# atp5f1 (ATP synthase, H+ transporting, mitochondrial F0 complex, subunit b, isoform 1), Danio rerio

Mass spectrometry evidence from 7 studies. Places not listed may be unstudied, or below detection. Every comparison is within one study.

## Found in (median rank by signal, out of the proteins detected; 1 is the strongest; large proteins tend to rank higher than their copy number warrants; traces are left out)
ventricle	no. 49 of 5000 (1 study)
atrium	no. 66 of 5300 (1 study)
heart	no. 67 of 1200 (1 study)
heart ventricle	no. 77 of 440 (1 study)
larva	no. 150 of 1300 (1 study)
embryo	no. 400 of 7700 (1 study)
larval trunk	no. 530 of 5700 (1 study)
endothelial cells	no. 370 of 2000 (1 study)

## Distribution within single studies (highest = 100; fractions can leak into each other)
fractions of heart ventricle: whole 100, half-decellularized extracellular matrix 67, decellularized extracellular matrix 50